# LOC100804776, 60S acidic ribosomal protein P3 in Glycine max

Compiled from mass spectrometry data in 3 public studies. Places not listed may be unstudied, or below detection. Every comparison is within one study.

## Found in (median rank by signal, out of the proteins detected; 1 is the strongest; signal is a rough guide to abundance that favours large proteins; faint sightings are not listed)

radicle [#990 of 3100 (1 study)]
alternative protein food [#1900 of 4300 (1 study)]
leaf [#2500 of 7200 (1 study)]